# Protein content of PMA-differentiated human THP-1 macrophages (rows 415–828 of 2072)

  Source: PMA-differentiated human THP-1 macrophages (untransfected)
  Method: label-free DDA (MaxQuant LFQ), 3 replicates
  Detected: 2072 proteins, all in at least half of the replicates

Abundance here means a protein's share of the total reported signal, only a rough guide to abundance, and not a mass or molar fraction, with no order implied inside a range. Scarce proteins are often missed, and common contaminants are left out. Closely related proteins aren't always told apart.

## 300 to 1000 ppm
  ACO2 Aconitate hydratase, mitochondrial [Q99798]
  ACTA1/ACTC1/ACTG2/… Actin, alpha skeletal muscle [P68133]
  AHNAK Neuroblast differentiation-associated protein AHNAK [Q09666]
  AIMP1 Aminoacyl tRNA synthase complex-interacting multifunctional protein 1 [Q12904]
  AKR7A2 Aflatoxin B1 aldehyde reductase member 2 [O43488]
  APOBR Apolipoprotein B receptor [Q0VD83]
  ARCN1 Coatomer subunit delta [P48444]
  ARL6IP5 PRA1 family protein 3 [O75915]
  ATIC Bifunctional purine biosynthesis protein ATIC [P31939]
  ATP2A2 Sarcoplasmic/endoplasmic reticulum calcium ATPase 2 [P16615]
  ATXN2L Ataxin-2-like protein [Q8WWM7]
  BIN2 Bridging integrator 2 [Q9UBW5]
  CAPN1 Calpain-1 catalytic subunit [P07384]
  CBL E3 ubiquitin-protein ligase CBL [P22681]
  CSDE1 Cold shock domain-containing protein E1 [O75534]
  CSE1L Exportin-2 [P55060]
  CSTB Cystatin-B [P04080]
  DDB1 DNA damage-binding protein 1 [Q16531]
  DDX46 Probable ATP-dependent RNA helicase DDX46 [Q7L014]
  DIAPH1 Protein diaphanous homolog 1 [O60610]
  DLST Dihydrolipoyllysine-residue succinyltransferase component of 2-oxoglutarate dehydrogenase complex, mitochondrial [P36957]
  DNM2 Dynamin-2 [P50570]
  DOCK10 Dedicator of cytokinesis protein 10 [Q96BY6]
  DOCK8 Dedicator of cytokinesis protein 8 [Q8NF50]
  DUT Deoxyuridine 5'-triphosphate nucleotidohydrolase, mitochondrial [P33316]
  EDC4 Enhancer of mRNA-decapping protein 4 [Q6P2E9]
  EFHD2 EF-hand domain-containing protein D2 [Q96C19]
  EHD4 EH domain-containing protein 4 [Q9H223]
  EIF3D Eukaryotic translation initiation factor 3 subunit D [O15371]
  EIF3F Eukaryotic translation initiation factor 3 subunit F [O00303]
  EIF3G Eukaryotic translation initiation factor 3 subunit G [O75821]
  EIF4A3 Eukaryotic initiation factor 4A-III [P38919]
  FARSA Phenylalanine--tRNA ligase alpha subunit [Q9Y285]
  FBLN1 Fibulin-1 [P23142]
  FDPS Farnesyl pyrophosphate synthase [P14324]
  GALK1 Galactokinase [P51570]
  GART Trifunctional purine biosynthetic protein adenosine-3 [P22102]
  GCN1 Stalled ribosome sensor GCN1 [Q92616]
  GNB2 Guanine nucleotide-binding protein G(I)/G(S)/G(T) subunit beta-2 [P62879]
  GSTO1 Glutathione S-transferase omega-1 [P78417]
  HNRNPF Heterogeneous nuclear ribonucleoprotein F [P52597]
  HNRNPH2 Heterogeneous nuclear ribonucleoprotein H2 [P55795]
  HSD17B10 3-hydroxyacyl-CoA dehydrogenase type-2 [Q99714]
  ILK Scaffold protein ILK [Q13418]
  IPO4 Importin-4 [Q8TEX9]
  IPO7 Importin-7 [O95373]
  KIF5B Kinesin-1 heavy chain [P33176]
  LMNB2 Lamin-B2 [Q03252]
  LONP1 Lon protease homolog, mitochondrial [P36776]
  LRRC59 Leucine-rich repeat-containing protein 59 [Q96AG4]
  LSM3 U6 snRNA-associated Sm-like protein LSm3 [P62310]
  MCM2 DNA replication licensing factor MCM2 [P49736]
  MCM6 DNA replication licensing factor MCM6 [Q14566]
  MDH2 Malate dehydrogenase, mitochondrial [P40926]
  MMP14 Matrix metalloproteinase-14 [P50281]
  MTDH Protein LYRIC [Q86UE4]
  MVP Major vault protein [Q14764]
  MYO1F Unconventional myosin-If [O00160]
  NANS N-acetylneuraminate-9-phosphate synthase [Q9NR45]
  NSF Vesicle-fusing ATPase [P46459]
  NSUN5 28S rRNA (cytosine-C(5))-methyltransferase [Q96P11]
  OLA1 Obg-like ATPase 1 [Q9NTK5]
  OTUB1 Ubiquitin thioesterase OTUB1 [Q96FW1]
  PAK2 Serine/threonine-protein kinase PAK 2 [Q13177]
  PML Protein PML [P29590]
  PPP1CA Serine/threonine-protein phosphatase PP1-alpha catalytic subunit [P62136]
  PPP2R2A Serine/threonine-protein phosphatase 2A 55 kDa regulatory subunit B alpha isoform [P63151]
  PRKCSH Glucosidase 2 subunit beta [P14314]
  PRMT5 Protein arginine N-methyltransferase 5 [O14744]
  PRPF8 Pre-mRNA-processing-splicing factor 8 [Q6P2Q9]
  PSMA6 Proteasome subunit alpha type-6 [P60900]
  PSMD1 26S proteasome non-ATPase regulatory subunit 1 [Q99460]
  PSMD3 26S proteasome non-ATPase regulatory subunit 3 [O43242]
  QPRT Nicotinate-nucleotide pyrophosphorylase [carboxylating] [Q15274]
  RAB11A/RAB11B Ras-related protein Rab-11A [P62491]
  RAB14 Ras-related protein Rab-14 [P61106]
  RAB1B/RAB1A/RAB1C Ras-related protein Rab-1B [Q9H0U4]
  RAB21 Ras-related protein Rab-21 [Q9UL25]
  RAD23B UV excision repair protein RAD23 homolog B [P54727]
  RAP1GDS1 Rap1 GTPase-GDP dissociation stimulator 1 [P52306]
  RASA1 Ras GTPase-activating protein 1 [P20936]
  RBM3 RNA-binding protein 3 [P98179]
  RELA Transcription factor p65 [Q04206]
  RPLP0/RPLP0P6 Large ribosomal subunit protein uL10 [P05388]
  RPS10 Small ribosomal subunit protein eS10 [P46783]
  RPS19 Small ribosomal subunit protein eS19 [P39019]
  RPS3A Small ribosomal subunit protein eS1 [P61247]
  SCAMP2 Secretory carrier-associated membrane protein 2 [O15127]
  SERPINH1 Serpin H1 [P50454]
  SF3B1 Splicing factor 3B subunit 1 [O75533]
  SF3B2 Splicing factor 3B subunit 2 [Q13435]
  SH3BGRL Adapter SH3BGRL [O75368]
  SH3BP1 SH3 domain-binding protein 1 [Q9Y3L3]
  SNRNP200 U5 small nuclear ribonucleoprotein 200 kDa helicase [O75643]
  SPCS2 Signal peptidase complex subunit 2 [Q15005]
  SRM Spermidine synthase [P19623]
  SRPRA Signal recognition particle receptor subunit alpha [P08240]
  SRRT Serrate RNA effector molecule homolog [Q9BXP5]
  SSBP1 Single-stranded DNA-binding protein, mitochondrial [Q04837]
  TAPBP Tapasin [O15533]
  TMPO Lamina-associated polypeptide 2, isoforms beta/gamma [P42167]
  TNS3 Tensin-3 [Q68CZ2]
  TPI1 Triosephosphate isomerase [P60174]
  TPP2 Tripeptidyl-peptidase 2 [P29144]
  TRIM28 Transcription intermediary factor 1-beta [Q13263]
  TTLL12 Tubulin--tyrosine ligase-like protein 12 [Q14166]
  UBQLN4 Ubiquilin-4 [Q9NRR5]
  UBR4 E3 ubiquitin-protein ligase UBR4 [Q5T4S7]
  UQCRC2 Cytochrome b-c1 complex subunit 2, mitochondrial [P22695]
  VDAC2 Non-selective voltage-gated ion channel VDAC2 [P45880]
  VPS35 Vacuolar protein sorting-associated protein 35 [Q96QK1]
  WARS1 Tryptophan--tRNA ligase, cytoplasmic [P23381]
  XRN2 5'-3' exoribonuclease 2 [Q9H0D6]

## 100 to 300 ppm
  AARS2 Alanine--tRNA ligase, mitochondrial [Q5JTZ9]
  ABCF1 ATP-binding cassette sub-family F member 1 [Q8NE71]
  ABHD14B Putative protein-lysine deacylase ABHD14B [Q96IU4]
  ACADM Medium-chain specific acyl-CoA dehydrogenase, mitochondrial [P11310]
  ACAT1 Acetyl-CoA acetyltransferase, mitochondrial [P24752]
  ACP1 Low molecular weight phosphotyrosine protein phosphatase [P24666]
  ACSL4 Long-chain-fatty-acid--CoA ligase 4 [O60488]
  ACY1 Aminoacylase-1 [Q03154]
  ADK Adenosine kinase [P55263]
  ADPGK ADP-dependent glucokinase [Q9BRR6]
  ADRM1 Proteasomal ubiquitin receptor ADRM1 [Q16186]
  ADSS2 Adenylosuccinate synthetase isozyme 2 [P30520]
  AHCY Adenosylhomocysteinase [P23526]
  AIMP2 Aminoacyl tRNA synthase complex-interacting multifunctional protein 2 [Q13155]
  AK1 Adenylate kinase isoenzyme 1 [P00568]
  AKR1A1 Aldo-keto reductase family 1 member A1 [P14550]
  ALDH16A1 Aldehyde dehydrogenase family 16 member A1 [Q8IZ83]
  ALDH18A1 Delta-1-pyrroline-5-carboxylate synthase [P54886]
  ALDH9A1 4-trimethylaminobutyraldehyde dehydrogenase [P49189]
  ANP32A Acidic leucine-rich nuclear phosphoprotein 32 family member A [P39687]
  ANXA6 Annexin A6 [P08133]
  AP1G1 AP-1 complex subunit gamma-1 [O43747]
  APEH Acylamino-acid-releasing enzyme [P13798]
  APPL1 DCC-interacting protein 13-alpha [Q9UKG1]
  ARF4 ADP-ribosylation factor 4 [P18085]
  ARHGAP1 Rho GTPase-activating protein 1 [Q07960]
  ARHGAP4 Rho GTPase-activating protein 4 [P98171]
  ARHGAP45 Rho GTPase-activating protein 45 [Q92619]
  ARHGDIA Rho GDP-dissociation inhibitor 1 [P52565]
  ARHGDIB Rho GDP-dissociation inhibitor 2 [P52566]
  ARPC1B Actin-related protein 2/3 complex subunit 1B [O15143]
  ATAD3A/ATAD3B ATPase family AAA domain-containing protein 3A [Q9NVI7]
  ATP5MF ATP synthase F(0) complex subunit f, mitochondrial [P56134]
  ATP5PO ATP synthase peripheral stalk subunit OSCP, mitochondrial [P48047]
  ATP6V1E1 V-type proton ATPase subunit E 1 [P36543]
  ATXN10 Ataxin-10 [Q9UBB4]
  BAG3 BAG family molecular chaperone regulator 3 [O95817]
  BOLA2 BolA-like protein 2 [Q9H3K6]
  BUB3 Mitotic checkpoint protein BUB3 [O43684]
  CAND1 Cullin-associated NEDD8-dissociated protein 1 [Q86VP6]
  CAPN2 Calpain-2 catalytic subunit [P17655]
  CAPNS1 Calpain small subunit 1 [P04632]
  CBR1 Carbonyl reductase [NADPH] 1 [P16152]
  CBX3/CBX1 Chromobox protein homolog 3 [Q13185]
  CCDC124 Coiled-coil domain-containing protein 124 [Q96CT7]
  CHD4 Chromodomain-helicase-DNA-binding protein 4 [Q14839]
  CLIC4 Chloride intracellular channel protein 4 [Q9Y696]
  CNOT1 CCR4-NOT transcription complex subunit 1 [A5YKK6]
  CNPY2 Protein canopy homolog 2 [Q9Y2B0]
  COL6A1 Collagen alpha-1(VI) chain [P12109]
  COPE Coatomer subunit epsilon [O14579]
  COTL1 Coactosin-like protein [Q14019]
  COX6B1 Cytochrome c oxidase subunit 6B1 [P14854]
  CPNE1 Copine-1 [Q99829]
  CPNE2 Copine-2 [Q96FN4]
  CPPED1 Serine/threonine-protein phosphatase CPPED1 [Q9BRF8]
  CPSF6 Cleavage and polyadenylation specificity factor subunit 6 [Q16630]
  CRKL Crk-like protein [P46109]
  CSTF2 Cleavage stimulation factor subunit 2 [P33240]
  CTSB Cathepsin B [P07858]
  CTSC Dipeptidyl peptidase 1 [P53634]
  CTSZ Cathepsin Z [Q9UBR2]
  DBN1 Drebrin [Q16643]
  DCPS m7GpppX diphosphatase [Q96C86]
  DCTN1 Dynactin subunit 1 [Q14203]
  DCTN2 Dynactin subunit 2 [Q13561]
  DCXR L-xylulose reductase [Q7Z4W1]
  DDAH2 Putative hydrolase DDAH2 [O95865]
  DDX1 ATP-dependent RNA helicase DDX1 [Q92499]
  DDX21 Nucleolar RNA helicase 2 [Q9NR30]
  DDX6 Probable ATP-dependent RNA helicase DDX6 [P26196]
  DENND4B DENN domain-containing protein 4B [O75064]
  DERL1 Derlin-1 [Q9BUN8]
  DKC1 H/ACA ribonucleoprotein complex subunit DKC1 [O60832]
  DNAJC7 DnaJ homolog subfamily C member 7 [Q99615]
  DNM1L Dynamin-1-like protein [O00429]
  DNMT1 DNA (cytosine-5)-methyltransferase 1 [P26358]
  DPM3 Dolichol-phosphate mannosyltransferase subunit 3 [Q9P2X0]
  DPP7 Dipeptidyl peptidase 2 [Q9UHL4]
  DTYMK Thymidylate kinase [P23919]
  ECH1 Delta(3,5)-Delta(2,4)-dienoyl-CoA isomerase, mitochondrial [Q13011]
  EIF2B4 Translation initiation factor eIF2B subunit delta [Q9UI10]
  EIF2S2 Eukaryotic translation initiation factor 2 subunit 2 [P20042]
  EIF3K Eukaryotic translation initiation factor 3 subunit K [Q9UBQ5]
  EIF3L Eukaryotic translation initiation factor 3 subunit L [Q9Y262]
  EIF4B Eukaryotic translation initiation factor 4B [P23588]
  EIF4G2 Eukaryotic translation initiation factor 4 gamma 2 [P78344]
  EIF5A/EIF5AL1 Eukaryotic translation initiation factor 5A-1 [P63241]
  ELAVL1 ELAV-like protein 1 [Q15717]
  ELOB Elongin-B [Q15370]
  ERAP1 Endoplasmic reticulum aminopeptidase 1 [Q9NZ08]
  ESYT2 Extended synaptotagmin-2 [A0FGR8]
  ETF1 Eukaryotic peptide chain release factor subunit 1 [P62495]
  ETFB Electron transfer flavoprotein subunit beta [P38117]
  EWSR1 RNA-binding protein EWS [Q01844]
  FAM120A Constitutive coactivator of PPAR-gamma-like protein 1 [Q9NZB2]
  FH Fumarate hydratase, mitochondrial [P07954]
  FHOD1 FH1/FH2 domain-containing protein 1 [Q9Y613]
  FKBP1A Peptidyl-prolyl cis-trans isomerase FKBP1A [P62942]
  FLII Protein flightless-1 homolog [Q13045]
  FMNL1 Formin-like protein 1 [O95466]
  GAA Lysosomal alpha-glucosidase [P10253]
  GAPVD1 GTPase-activating protein and VPS9 domain-containing protein 1 [Q14C86]
  GBE1 1,4-alpha-glucan-branching enzyme [Q04446]
  GDF15 Growth/differentiation factor 15 [Q99988]
  GDI1 Rab GDP dissociation inhibitor alpha [P31150]
  GLG1 Golgi apparatus protein 1 [Q92896]
  GLO1 Lactoylglutathione lyase [Q04760]
  GLUD1/GLUD2 Glutamate dehydrogenase 1, mitochondrial [P00367]
  GMIP GEM-interacting protein [Q9P107]
  GMPS GMP synthase [glutamine-hydrolyzing] [P49915]
  GNA13 Guanine nucleotide-binding protein subunit alpha-13 [Q14344]
  GNAI3 Guanine nucleotide-binding protein G(i) subunit alpha-3 [P08754]
  GPD2 Glycerol-3-phosphate dehydrogenase, mitochondrial [P43304]
  GPI Glucose-6-phosphate isomerase [P06744]
  GPS1 COP9 signalosome complex subunit 1 [Q13098]
  GRN Progranulin [P28799]
  GSS Glutathione synthetase [P48637]
  HADHA Trifunctional enzyme subunit alpha, mitochondrial [P40939]
  HARS1 Histidine--tRNA ligase, cytoplasmic [P12081]
  HDHD5 Haloacid dehalogenase-like hydrolase domain-containing 5 [Q9BXW7]
  HDLBP Vigilin [Q00341]
  HLA-B HLA class I histocompatibility antigen, B alpha chain [P01889]
  HNRNPD Heterogeneous nuclear ribonucleoprotein D0 [Q14103]
  HNRNPH3 Heterogeneous nuclear ribonucleoprotein H3 [P31942]
  HNRNPUL1 Heterogeneous nuclear ribonucleoprotein U-like protein 1 [Q9BUJ2]
  HPRT1 Hypoxanthine-guanine phosphoribosyltransferase [P00492]
  HSF1 Heat shock factor protein 1 [Q00613]
  ICAM1 Intercellular adhesion molecule 1 [P05362]
  IDH3A Isocitrate dehydrogenase [NAD] subunit alpha, mitochondrial [P50213]
  IFIT1 Antiviral innate immune response effector IFIT1 [P09914]
  IGF2R Cation-independent mannose-6-phosphate receptor [P11717]
  ILF2 Interleukin enhancer-binding factor 2 [Q12905]
  ITGAL Integrin alpha-L [P20701]
  ITGB7 Integrin beta-7 [P26010]
  KANK2 KN motif and ankyrin repeat domain-containing protein 2 [Q63ZY3]
  KCTD12 BTB/POZ domain-containing protein KCTD12 [Q96CX2]
  LAMP2 Lysosome-associated membrane glycoprotein 2 [P13473]
  LEMD2 LEM domain-containing protein 2 [Q8NC56]
  LPXN Leupaxin [O60711]
  LTA4H Leukotriene A-4 hydrolase [P09960]
  LUC7L2 Putative RNA-binding protein Luc7-like 2 [Q9Y383]
  M6PR Cation-dependent mannose-6-phosphate receptor [P20645]
  MACF1 Microtubule-actin cross-linking factor 1, isoforms 1/2/3/4/5 [Q9UPN3]
  MAPK1 Mitogen-activated protein kinase 1 [P28482]
  MAPRE1 Microtubule-associated protein RP/EB family member 1 [Q15691]
  MAT2B Methionine adenosyltransferase 2 subunit beta [Q9NZL9]
  MCM4 DNA replication licensing factor MCM4 [P33991]
  MCM5 DNA replication licensing factor MCM5 [P33992]
  MDH1 Malate dehydrogenase, cytoplasmic [P40925]
  ME2 NAD-dependent malic enzyme, mitochondrial [P23368]
  MEF2D Myocyte-specific enhancer factor 2D [Q14814]
  MICAL1 [F-actin]-monooxygenase MICAL1 [Q8TDZ2]
  MMP9 Matrix metalloproteinase-9 [P14780]
  MOGS Mannosyl-oligosaccharide glucosidase [Q13724]
  MTA2 Metastasis-associated protein MTA2 [O94776]
  MTCH2 Mitochondrial carrier homolog 2 [Q9Y6C9]
  MYOF Myoferlin [Q9NZM1]
  NAA15 N-alpha-acetyltransferase 15, NatA auxiliary subunit [Q9BXJ9]
  NAGK N-acetyl-D-glucosamine kinase [Q9UJ70]
  NAPA Alpha-soluble NSF attachment protein [P54920]
  NCF1C/NCF1/NCF1B Putative neutrophil cytosol factor 1C [A8MVU1]
  NCLN BOS complex subunit NCLN [Q969V3]
  NDUFB7 NADH dehydrogenase [ubiquinone] 1 beta subcomplex subunit 7 [P17568]
  NDUFS1 NADH-ubiquinone oxidoreductase 75 kDa subunit, mitochondrial [P28331]
  NDUFV1 NADH dehydrogenase [ubiquinone] flavoprotein 1, mitochondrial [P49821]
  NFKB2 Nuclear factor NF-kappa-B p100 subunit [Q00653]
  NQO1 NAD(P)H dehydrogenase [quinone] 1 [P15559]
  NUDCD1 NudC domain-containing protein 1 [Q96RS6]
  NUDT21 Cleavage and polyadenylation specificity factor subunit 5 [O43809]
  NUDT3 Diphosphoinositol polyphosphate phosphohydrolase 1 [O95989]
  NUMA1 Nuclear mitotic apparatus protein 1 [Q14980]
  NUMB Protein numb homolog [P49757]
  OGDH 2-oxoglutarate dehydrogenase complex component E1 [Q02218]
  OPLAH 5-oxoprolinase [O14841]
  PABPN1 Polyadenylate-binding protein 2 [Q86U42]
  PACSIN2 Protein kinase C and casein kinase substrate in neurons protein 2 [Q9UNF0]
  PAFAH1B2 Platelet-activating factor acetylhydrolase IB subunit alpha2 [P68402]
  PAPSS1 Bifunctional 3'-phosphoadenosine 5'-phosphosulfate synthase 1 [O43252]
  PCK2 Phosphoenolpyruvate carboxykinase [GTP], mitochondrial [Q16822]
  PCM1 Pericentriolar material 1 protein [Q15154]
  PCYT1A/PCYT1B Choline-phosphate cytidylyltransferase A [P49585]
  PDCD6IP Programmed cell death 6-interacting protein [Q8WUM4]
  PDIA4 Protein disulfide-isomerase A4 [P13667]
  PDLIM5 PDZ and LIM domain protein 5 [Q96HC4]
  PDLIM7 PDZ and LIM domain protein 7 [Q9NR12]
  PGP Glycerol-3-phosphate phosphatase [A6NDG6]
  PITRM1 Presequence protease, mitochondrial [Q5JRX3]
  PLAUR Urokinase plasminogen activator surface receptor [Q03405]
  PLEK Pleckstrin [P08567]
  PLOD1 Procollagen-lysine,2-oxoglutarate 5-dioxygenase 1 [Q02809]
  PLOD3 Multifunctional procollagen lysine hydroxylase and glycosyltransferase LH3 [O60568]
  PMPCA Mitochondrial-processing peptidase subunit alpha [Q10713]
  PMPCB Mitochondrial-processing peptidase subunit beta [O75439]
  PPCS Phosphopantothenate--cysteine ligase [Q9HAB8]
  PPIB Peptidyl-prolyl cis-trans isomerase B [P23284]
  PPP1R18 Phostensin [Q6NYC8]
  PRMT1 Protein arginine N-methyltransferase 1 [Q99873]
  PSMA4 Proteasome subunit alpha type-4 [P25789]
  PSMA7/PSMA8 Proteasome subunit alpha type-7 [O14818]
  PSMB3 Proteasome subunit beta type-3 [P49720]
  PSMB4 Proteasome subunit beta type-4 [P28070]
  PSMB8 Proteasome subunit beta type-8 [P28062]
  PSMC3 26S proteasome regulatory subunit 6A [P17980]
  PSMC4 26S proteasome regulatory subunit 6B [P43686]
  PSMD12 26S proteasome non-ATPase regulatory subunit 12 [O00232]
  PSMD13 26S proteasome non-ATPase regulatory subunit 13 [Q9UNM6]
  PSMD8 26S proteasome non-ATPase regulatory subunit 8 [P48556]
  PTGS1 Prostaglandin G/H synthase 1 [P23219]
  PTK2B Protein-tyrosine kinase 2-beta [Q14289]
  PTPN1 Tyrosine-protein phosphatase non-receptor type 1 [P18031]
  PTPN11 Tyrosine-protein phosphatase non-receptor type 11 [Q06124]
  PTPN7 Tyrosine-protein phosphatase non-receptor type 7 [P35236]
  PTPRC Receptor-type tyrosine-protein phosphatase C [P08575]
  RAB2A/RAB2B Ras-related protein Rab-2A [P61019]
  RAB6A Ras-related protein Rab-6A [P20340]
  RAB8B Ras-related protein Rab-8B [Q92930]
  RABGGTA Geranylgeranyl transferase type-2 subunit alpha [Q92696]
  RAN GTP-binding nuclear protein Ran [P62826]
  RBM12 RNA-binding protein 12 [Q9NTZ6]
  RBM39 RNA-binding protein 39 [Q14498]
  RCN1 Reticulocalbin-1 [Q15293]
  RPL26/RPL26L1 Large ribosomal subunit protein uL24 [P61254]
  RPL9 Large ribosomal subunit protein uL6 [P32969]
  RPS11 Small ribosomal subunit protein uS17 [P62280]
  RPS12 Small ribosomal subunit protein eS12 [P25398]
  RPS15A Small ribosomal subunit protein uS8 [P62244]
  RPS20 Small ribosomal subunit protein uS10 [P60866]
  RPS25 Small ribosomal subunit protein eS25 [P62851]
  RPS7 Small ribosomal subunit protein eS7 [P62081]
  RUFY1 RUN and FYVE domain-containing protein 1 [Q96T51]
  RUVBL1 RuvB-like 1 [Q9Y265]
  SACM1L Phosphatidylinositol-3-phosphatase SAC1 [Q9NTJ5]
  SARS1 Serine--tRNA ligase, cytoplasmic [P49591]
  SART3 Spliceosome associated factor 3, U4/U6 recycling protein [Q15020]
  SEC11A Signal peptidase complex catalytic subunit SEC11A [P67812]
  SEC61A1 Protein transport protein Sec61 subunit alpha isoform 1 [P61619]
  SEC61B Protein transport protein Sec61 subunit beta [P60468]
  SERBP1 SERPINE1 mRNA-binding protein 1 [Q8NC51]
  SET/SETSIP Protein SET [Q01105]
  SF1 Splicing factor 1 [Q15637]
  SF3A1 Splicing factor 3A subunit 1 [Q15459]
  SF3B3 Splicing factor 3B subunit 3 [Q15393]
  SFXN1 Sideroflexin-1 [Q9H9B4]
  SIPA1 Signal-induced proliferation-associated protein 1 [Q96FS4]
  SLC16A3 Monocarboxylate transporter 4 [O15427]
  SLC25A11 Mitochondrial 2-oxoglutarate/malate carrier protein [Q02978]
  SLC3A2 Amino acid transporter heavy chain SLC3A2 [P08195]
  SMARCC1/SMARCC2 SWI/SNF complex subunit SMARCC1 [Q92922]
  SNAP23 Synaptosomal-associated protein 23 [O00161]
  SNRPD2 Small nuclear ribonucleoprotein Sm D2 [P62316]
  SNRPF Small nuclear ribonucleoprotein F [P62306]
  SNX2 Sorting nexin-2 [O60749]
  SPTBN1 Spectrin beta chain, non-erythrocytic 1 [Q01082]
  SQOR Sulfide:quinone oxidoreductase, mitochondrial [Q9Y6N5]
  SRP68 Signal recognition particle subunit SRP68 [Q9UHB9]
  SRSF10 Serine/arginine-rich splicing factor 10 [O75494]
  STK10 Serine/threonine-protein kinase 10 [O94804]
  SUB1 Activated RNA polymerase II transcriptional coactivator p15 [P53999]
  SUMF2 Inactive C-alpha-formylglycine-generating enzyme 2 [Q8NBJ7]
  SUPT16H FACT complex subunit SPT16 [Q9Y5B9]
  SUPT5H Transcription elongation factor SPT5 [O00267]
  SURF4 Surfeit locus protein 4 [O15260]
  TAP1 Antigen peptide transporter 1 [Q03518]
  TARDBP TAR DNA-binding protein 43 [Q13148]
  TBL2 Transducin beta-like protein 2 [Q9Y4P3]
  TCERG1 Transcription elongation regulator 1 [O14776]
  TCIRG1 V-type proton ATPase 116 kDa subunit a 3 [Q13488]
  TECR Very-long-chain enoyl-CoA reductase [Q9NZ01]
  TGFB1 Transforming growth factor beta-1 proprotein [P01137]
  THRAP3 Thyroid hormone receptor-associated protein 3 [Q9Y2W1]
  TMEM33 Transmembrane protein 33 [P57088]
  TNPO1 Transportin-1 [Q92973]
  TOP1 DNA topoisomerase 1 [P11387]
  TOR1AIP1 Torsin-1A-interacting protein 1 [Q5JTV8]
  TPR Nucleoprotein TPR [P12270]
  TRA2B Transformer-2 protein homolog beta [P62995]
  TRIP12 E3 ubiquitin-protein ligase TRIP12 [Q14669]
  TRIP6 Thyroid receptor-interacting protein 6 [Q15654]
  TUBA1C Tubulin alpha-1C chain [Q9BQE3]
  TXNRD1 Thioredoxin reductase 1, cytoplasmic [Q16881]
  UBA2 SUMO-activating enzyme subunit 2 [Q9UBT2]
  UBA7 Ubiquitin-like modifier-activating enzyme 7 [P41226]
  UBE2M NEDD8-conjugating enzyme Ubc12 [P61081]
  UBE2N/UBE2NL Ubiquitin-conjugating enzyme E2 N [P61088]
  UBE2V1 Ubiquitin-conjugating enzyme E2 variant 1 [Q13404]
  UBQLN1 Ubiquilin-1 [Q9UMX0]
  UBXN1 UBX domain-containing protein 1 [Q04323]
  UFL1 E3 UFM1-protein ligase 1 [O94874]
  UGGT1 UDP-glucose:glycoprotein glucosyltransferase 1 [Q9NYU2]
  UPF1 Regulator of nonsense transcripts 1 [Q92900]
  UQCRQ Cytochrome b-c1 complex subunit 8 [O14949]
  USO1 General vesicular transport factor p115 [O60763]
  VDAC1 Non-selective voltage-gated ion channel VDAC1 [P21796]
  VPS16 Vacuolar protein sorting-associated protein 16 homolog [Q9H269]
  WDFY4 WD repeat- and FYVE domain-containing protein 4 [Q6ZS81]
  WDR77 Methylosome protein WDR77 [Q9BQA1]
  XPO1 Exportin-1 [O14980]
  XPO7 Exportin-7 [Q9UIA9]
  YARS1 Tyrosine--tRNA ligase, cytoplasmic [P54577]
  YWHAG 14-3-3 protein gamma [P61981]